## KARS lysyl-tRNA synthetase in Homo sapiens

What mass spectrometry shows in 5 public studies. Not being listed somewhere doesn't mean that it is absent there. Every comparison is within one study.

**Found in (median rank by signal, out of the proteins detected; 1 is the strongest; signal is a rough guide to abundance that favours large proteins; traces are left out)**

* NALM-6 cells — rank 230 of 8100 (1 study)
* brain microvascular endothelial cells — rank 540 of 4400 (2 studies, 480 to 600)
* ReN-derived astrocytes — rank 1000 of 2300 (1 study)

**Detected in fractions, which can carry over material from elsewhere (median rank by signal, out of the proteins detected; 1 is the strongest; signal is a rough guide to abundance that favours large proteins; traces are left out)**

* brain microvascular endothelial cells, extracellular vesicles — rank 310 of 2900 (1 study)

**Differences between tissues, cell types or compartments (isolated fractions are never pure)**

* laser-microdissected formalin-fixed paraffin-embedded lung sections from people with idiopathic pulmonary fibrosis; blood vessels vs alveoli: 6.4-fold higher (n=3)